Title: Streptomyces albus SSHG_04005 – Nucleotide phosphorylase [D6B3G1]

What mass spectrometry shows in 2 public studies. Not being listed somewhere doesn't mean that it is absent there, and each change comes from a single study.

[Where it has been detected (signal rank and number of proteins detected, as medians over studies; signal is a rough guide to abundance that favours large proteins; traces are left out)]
cultured cells	#1300 of 2200 (1 study)

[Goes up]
Streptomyces albus cultures grown in test tubes for 1 day | 1 copy of CYP119 vs control strain without CYP119 | 2.4× (n=6)
Streptomyces albus cultures grown in test tubes for 1 day | 3 copies of CYP119 vs control strain without CYP119 | 2.2× (n=6)